== Protein content of rat right ventricle mitochondrial enrichments pooled across control, monocrotaline and WNK463 treatment [1-409 of 2459] ==

Mitochondria-enriched fractions, which also carry peroxisomes, were prepared from the right ventricle of rats. The rats were healthy controls, animals given monocrotaline, or monocrotaline-treated animals that then received WNK463. Monocrotaline is a plant alkaloid that damages the lung vasculature and causes pulmonary arterial hypertension, which overloads the right ventricle. WNK463 is a small-molecule inhibitor of the WNK kinases, and WNK1 is the main form in the heart; the profile combines all three groups.

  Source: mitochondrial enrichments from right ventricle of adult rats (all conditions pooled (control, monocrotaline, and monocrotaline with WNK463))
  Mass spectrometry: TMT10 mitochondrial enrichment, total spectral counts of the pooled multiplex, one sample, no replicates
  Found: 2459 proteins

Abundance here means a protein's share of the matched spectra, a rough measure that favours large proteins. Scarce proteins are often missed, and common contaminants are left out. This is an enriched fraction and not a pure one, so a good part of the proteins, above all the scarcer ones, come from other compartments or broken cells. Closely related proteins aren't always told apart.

rank	gene	abundance (ppm)	usual_location
1	Atp5f1a	20000	mitochondrion and cell membrane
2	Atp5f1b	20000	
3	Myh6	12000	
4	Nnt	10000	
5	Ahnak	8400	
6	Actb	7200	cytoplasm and cytoskeleton
7	Hadha	6500	mitochondrion
8	Cox5b	5900	mitochondrion
9	Atp5po	5900	mitochondrion
10	Cox4i1	5800	mitochondrion
11	Atp2a2	5800	endoplasmic reticulum and sarcoplasmic reticulum membrane
12	Ndufs1	5600	mitochondrion
13	Mdh2	5300	mitochondrion
14	Uqcrc2	5200	mitochondrion
15	Immt	4800	
16	Hadhb	4600	mitochondrion and endoplasmic reticulum
17	Slc25a5	4600	mitochondrion and membrane
18	Atp5f1c	4600	mitochondrion
19	Acadvl	4400	mitochondrion
20	Ckmt2	4200	mitochondrion
21	Vdac1	4000	mitochondrion and cell membrane
22	Cox5a	3900	mitochondrion
23	Ndufv2	3800	mitochondrion
24	Plec	3800	
25	Acsl1	3700	mitochondrion and peroxisome
26	Atp5pb	3700	mitochondrion
27	Hspa5	3700	endoplasmic reticulum and melanosome
28	Acadl	3600	mitochondrion
29	Sdha	3500	mitochondrion
30	Ryr2	3500	sarcoplasmic reticulum membrane
31	Flna	3300	
32	Acaa2	3300	
33	Uqcrc1	3200	mitochondrion
34	Slc25a3	3200	
35	Etfdh	3100	
36	Sdhb	3100	mitochondrion
37	Slc25a4	3000	mitochondrion and membrane
38	Acat1	3000	mitochondrion
39	Naca	3000	
40	Hspa9	2900	mitochondrion and nucleus
41	Hspd1	2800	mitochondrion
42	Myh9	2800	
43	Rrbp1	2800	
44	Hk1	2800	mitochondrion and cytoplasm
45	Gapdh	2700	cytoplasm and cytosol
46	Got2	2700	mitochondrion and cell membrane
47	Hspa8	2600	cytoplasm and melanosome
48	Ank1	2600	
49	Cox7a2	2600	mitochondrion
50	Ndufa9	2500	mitochondrion
51	Atp5pd	2500	mitochondrion
52	Aco2	2500	mitochondrion
53	Sptan1	2500	
54	Atp1a1	2500	cell membrane and basolateral cell membrane
55	Sptbn1	2500	
56	Idh2	2300	
57	Ndufa4	2300	
58	Ndufa7	2300	
59	Cox6b1	2200	
60	Cyc1	2200	
61	D4A5G8	2200	
62	Phb2	2200	mitochondrion and cytoplasm
63	Tln1	2200	
64	Ndufs4	2200	mitochondrion
65	P4hb	2200	endoplasmic reticulum and melanosome
66	Myh7	2100	
67	Tpm1	2100	cytoplasm and cytoskeleton
68	A1i3	2000	secreted
69	Ndufv1	2000	
70	Ndufs2	2000	mitochondrion
71	Flnc	2000	cytoplasm and membrane
72	Vcp	2000	cytoplasm and cytosol
73	Myl2	2000	cytoplasm and myofibril
74	Ndufa2	2000	
75	Slc25a11	1900	
76	Echs1	1900	mitochondrion
77	Ndufa13	1900	
78	Vdac3	1900	mitochondrion and membrane
79	Ndufa10	1900	mitochondrion
80	Tf	1900	
81	Aifm1	1900	mitochondrion and cytoplasm
82	Map4	1900	
83	Ndufs7	1900	
84	Fabp3	1800	cytoplasm
85	Eef1a2	1800	endoplasmic reticulum
86	Ndufa12	1800	
87	Atp5me	1800	mitochondrion
88	C3	1800	
89	Afg3l2	1800	
90	Msn	1800	
91	Ckm	1800	
92	Dync1h1	1700	cytoplasm and cytoskeleton
93	Opa1	1700	mitochondrion
94	Anxa6	1700	
95	Ndufs3	1700	
96	Pdhb	1700	mitochondrion
97	Casq2	1700	
98	Vdac2	1600	mitochondrion and membrane
99	Uqcrfs1	1600	mitochondrion
100	Tufm	1600	mitochondrion
101	Hspe1	1600	mitochondrion
102	Vim	1600	cytoplasm and cytoskeleton
103	Aldoa	1600	cytoplasm and myofibril
104	Pdia3	1600	endoplasmic reticulum and melanosome
105	Hsp90ab1	1600	cytoplasm and melanosome
106	Cycs	1600	mitochondrion
107	Acads	1600	mitochondrion
108	Myl3	1600	
109	Dld	1600	mitochondrion and nucleus
110	Ldhb	1600	cytoplasm and mitochondrion
111	Dcn	1500	secreted and extracellular space
112	Fh	1500	mitochondrion and cytoplasm
113	Vcl	1500	
114	Hsp90b1	1500	
115	Cpt1b	1500	mitochondrion
116	Mybpc3	1500	
117	Slc25a12	1500	mitochondrion
118	Apool	1500	
119	Anxa2	1500	secreted and extracellular space
120	Aldh6a1	1500	
121	Cpt2	1500	mitochondrion
122	Ndufb3	1400	
123	Plin4	1400	
124	Dlat	1400	mitochondrion
125	Crat	1400	endoplasmic reticulum and peroxisome
126	Cs	1400	mitochondrion
127	Cox6c2	1400	mitochondrion
128	Actn2	1400	
129	Oxct1	1400	mitochondrion
130	Slc25a13	1400	mitochondrion
131	Etfa	1400	mitochondrion
132	Eef2	1400	cytoplasm and nucleus
133	Uqcrb	1400	
134	A0A0G2K099	1400	
135	Atp5mg	1400	mitochondrion
136	Hadh	1300	mitochondrion
137	LOC100912599	1300	
138	Idh3a	1300	mitochondrion
139	Srl	1300	
140	Slc4a1	1300	cell membrane and basolateral cell membrane
141	Trim72	1300	cell membrane and sarcolemma
142	Ogdh	1300	mitochondrion and nucleus
143	Suclg1	1300	mitochondrion
144	Chchd3	1200	
145	Ehd4	1200	
146	Suclg2	1200	
147	Mdh1	1200	cytoplasm and cytosol
148	Glud1	1200	mitochondrion and endoplasmic reticulum
149	Pcca	1200	
150	Ndufa6	1200	
151	Got1	1200	cytoplasm
152	Tubb2a	1200	cytoplasm and cytoskeleton
153	Etfb	1200	mitochondrion
154	Ckap4	1200	
155	Hsd17b4	1200	peroxisome
156	Mt-co2	1200	mitochondrion
157	Tuba1c	1200	
158	P11517	1200	
159	Eci1	1200	mitochondrion
160	Ndufc2	1200	
161	Aldh2	1200	mitochondrion
162	Cavin1	1200	
163	Cltc	1200	
164	Slmap	1200	
165	Sucla2	1200	
166	Serpinh1	1200	
167	Fga	1200	
168	Ndufs8	1200	
169	Mb	1100	cytoplasm and sarcoplasm
170	Dsp	1100	cell junction and desmosome
171	Epb41	1100	
172	Lrp1	1100	cell membrane and membrane
173	Ndufv3	1100	
174	Lrpprc	1100	mitochondrion and nucleus
175	B5DEL8	1100	
176	Atp5f1d	1100	mitochondrion
177	Acadm	1100	
178	Dbt	1100	
179	Dlst	1100	
180	Phb1	1000	mitochondrion and nucleus
181	Bdh1	1000	mitochondrion
182	A1m	1000	secreted
183	Iqgap1	1000	
184	Cat	990	peroxisome
185	Cct8	990	
186	Golgb1	970	
187	Calr	970	endoplasmic reticulum and cytoplasm
188	Ktn1	970	
189	Plg	970	secreted
190	Rpn1	950	endoplasmic reticulum
191	Pgk1	950	cytoplasm and cytosol
192	Sod2	950	mitochondrion
193	Mrc1	950	
194	Scp2	950	peroxisome and cytoplasm
195	Tns1	950	
196	Cisd1	950	mitochondrion
197	Pdia4	930	
198	Decr1	910	
199	Atad3a	910	mitochondrion
200	Maoa	910	mitochondrion
201	Ak3	910	
202	Coq9	910	mitochondrion
203	C4	910	secreted and cell surface
204	Ldha	910	cytoplasm
205	Pkm	910	cytoplasm and nucleus
206	Pgam2	910	
207	Letm1	910	mitochondrion
208	Nme2	910	cytoplasm and cell projection
209	Kif5b	890	cytoplasm and cytoskeleton
210	Acad9	890	mitochondrion
211	Apoe	890	secreted and extracellular space
212	Mvp	890	cytoplasm and nucleus
213	Ivd	890	mitochondrion
214	A0A0G2JVP4	890	
215	Pfkm	870	
216	Tomm70	870	mitochondrion
217	Ndufb9	870	
218	Timm44	870	mitochondrion
219	Ndufb10	870	
220	Rpl4	870	cytoplasm
221	Des	870	
222	Hk2	870	mitochondrion and cytoplasm
223	Fn1	850	
224	P56571	850	mitochondrion
225	Cryab	850	cytoplasm and nucleus
226	Myom2	850	
227	Ehd1	830	recycling endosome membrane and early endosome membrane
228	Pygm	830	
229	Ap2b1	830	cell membrane and membrane
230	Por	830	endoplasmic reticulum
231	Pdia6	830	
232	Ncl	830	nucleus and nucleolus
233	Anxa5	830	
234	Ptges2	810	
235	Tfrc	810	cell membrane and melanosome
236	Rps19	810	cytoplasm and nucleus
237	Map1a	810	
238	Igf2r	780	
239	Flnb	780	
240	Itih4	780	
241	Snd1	780	cytoplasm and nucleus
242	Ndufa5	780	mitochondrion
243	LOC103694855	780	
244	ENSRNOG00000068034	780	
245	Dysf	760	
246	A0A0G2JWJ4	760	
247	F1LQS3	760	
248	Lmna	760	nucleus and nucleoplasm
249	Hist1h1c	760	
250	Myl6	760	
251	Auh	740	mitochondrion
252	Ech1	740	mitochondrion and peroxisome
253	Rpl5	740	cytoplasm and nucleus
254	Tnnt2	740	
255	Ak2	740	mitochondrion
256	Slc25a20	740	mitochondrion
257	H4c2	740	nucleus and chromosome
258	Ndufb5	740	
259	Tagln2	740	
260	Rpl23a	740	cytoplasm and nucleus
261	Rps3a	740	cytoplasm and nucleus
262	Ppib	720	endoplasmic reticulum and melanosome
263	Rpl7	720	
264	Lama2	720	
265	Mccc2	720	mitochondrion
266	Acta1	720	cytoplasm and cytoskeleton
267	Cox7c	720	mitochondrion
268	Ywhag	720	cytoplasm and cytosol
269	LOC100363782	720	
270	Mccc1	720	
271	Pdhx	720	
272	Mrpl12	720	
273	Ctsd	700	lysosome and melanosome
274	Hspg2	700	
275	Vapa	700	endoplasmic reticulum and cell membrane
276	Rpl7a	700	
277	Flot1	700	cell membrane and endosome
278	Myo1c	700	cytoplasm and nucleus
279	Hsd17b10	700	mitochondrion
280	Pdcd6ip	700	
281	Myom1	700	
282	Mug1	700	secreted
283	Canx	700	endoplasmic reticulum and mitochondrion
284	Csrp3	700	nucleus and cytoplasm
285	Actn4	700	nucleus and cytoplasm
286	Serpina1	700	
287	Eci2	680	peroxisome and mitochondrion
288	Nipsnap2	680	
289	Hdlbp	680	
290	Trap1	680	mitochondrion
291	Lamb1	680	
292	Hba-a3	680	
293	Pccb	680	
294	Cct2	680	cytoplasm
295	Pnpt1	660	
296	Eno3	660	cytoplasm
297	Wdr1	660	cytoplasm and cytoskeleton
298	Eif5a	660	cytoplasm and nucleus
299	Samm50	660	mitochondrion and cytoplasm
300	Hnrnpu	660	
301	Macf1	660	
302	Jup	660	cell junction and adherens junction
303	Tnni3	660	
304	Eno1	640	cytoplasm and cell membrane
305	Flot2	640	membrane and endosome
306	Prdx1	640	cytoplasm
307	Ugp2	640	
308	Epb42	640	
309	Speg	640	nucleus
310	Ndufab1	620	
311	Hibadh	620	mitochondrion
312	Ndufb4	620	
313	Ap2a2	620	cell membrane and membrane
314	Gsn	620	secreted and cytoplasm
315	Ehd2	620	cell membrane and membrane
316	Dmd	620	cell membrane and sarcolemma
317	Mthfd1	620	cytoplasm
318	Lama4	620	
319	Lamc1	620	
320	Rps11	600	cytoplasm and nucleus
321	Uggt1	600	endoplasmic reticulum
322	Rpl3	600	nucleus and nucleolus
323	Hsp90aa1	600	nucleus and cytoplasm
324	Agk	600	
325	Pa2g4	600	cytoplasm and nucleus
326	Tfam	600	mitochondrion and nucleus
327	Serbp1	600	cytoplasm and nucleus
328	Rps3	600	cytoplasm and nucleus
329	Abcb7	580	mitochondrion
330	Hspa4	580	
331	Ctnna1	580	
332	Gk	580	
333	Tcp1	580	cytoplasm and cytosol
334	L2hgdh	580	
335	Rab7a	580	cytoplasmic vesicle and phagosome membrane
336	Dhrs4	580	peroxisome
337	Acsf2	580	mitochondrion
338	Ldb3	580	
339	Cald1	580	cytoplasm and cytoskeleton
340	Epb41l2	580	
341	Prdx3	580	
342	Cttn	580	
343	Ociad1	580	endosome
344	Sod1	580	cytoplasm and nucleus
345	Tgm2	580	cytoplasm and cytosol
346	Coq8a	580	mitochondrion
347	Ak1	580	cytoplasm
348	Eef1g	580	
349	Idh3B	560	mitochondrion
350	Cct5	560	cytoplasm and cytoskeleton
351	Itgb1	560	cell membrane and cell projection
352	Abca8a	560	
353	Cavin2	560	cytoplasm and cytosol
354	Dpysl2	560	cytoplasm and cytosol
355	Col14a1	560	
356	Rab2a	560	endoplasmic reticulum and melanosome
357	Jph2	560	cell membrane and sarcoplasmic reticulum membrane
358	Rpl27	560	cytoplasm and cytosol
359	Gpd2	560	
360	Rps4x	560	cytoplasm and nucleus
361	Nexn	560	cytoplasm and cytoskeleton
362	Pabpc1	560	cytoplasm and stress granule
363	Gfm1	560	mitochondrion
364	Aldh4a1	560	
365	Rps18	560	
366	Uqcrq	560	mitochondrion
367	Calm3	540	cytoplasm and cytoskeleton
368	Eprs	540	
369	Anxa11	540	
370	Timm21	540	mitochondrion
371	Rpl8	540	cytoplasm
372	mrpl11	540	
373	Rpl13	540	cytoplasm
374	Rpl24	540	cytoplasm
375	Ncam1	540	
376	Fkbp3	540	
377	Myoz2	540	
378	Rack1	540	cell membrane and cytoplasm
379	Akr1b1	540	cytoplasm
380	Atp1b1	540	cell membrane and apical cell membrane
381	Spg7	520	mitochondrion
382	Cp	520	
383	C5	520	secreted and target cell membrane
384	Rps10	520	cytoplasm and nucleus
385	Mapt	520	cytoplasm and cytosol
386	Rpl26	520	
387	Hyou1	520	
388	Tmem65	520	
389	Pfn1	520	cytoplasm and cytoskeleton
390	Nebl	520	
391	A0A0G2KAD6	520	
392	Tubb5	520	cytoplasm and cytoskeleton
393	Ccdc51	520	mitochondrion
394	Cct6a	520	
395	Mfn1	520	mitochondrion
396	Lima1	500	cytoplasm and cell junction
397	Spryd4	500	
398	Mpo	500	
399	Erlin2	500	endoplasmic reticulum
400	Rplp0	500	nucleus and cytoplasm
401	Nsf	500	cytoplasm
402	Ddx1	500	nucleus and cytoplasm
403	Ezr	500	apical cell membrane and cell projection
404	Me3	500	
405	Enpep	500	cell membrane
406	Rps9	500	cytoplasm and nucleus
407	Rps16	500	cytoplasm and nucleus
408	Hsdl2	500	peroxisome and mitochondrion
409	Gstk1	500	mitochondrion

The most abundant proteins are mainly oxidative phosphorylation and fatty acid oxidation components, including ATP synthase subunits, cytochrome c oxidase subunits and the trifunctional enzyme, plus the sarcomeric mitochondrial creatine kinase Ckmt2. The fraction is crude: cardiac myosin Myh6, the calcium pump Atp2a2 and the ryanodine receptor Ryr2 rank high, showing carry-over of sarcomere and sarcoplasmic reticulum.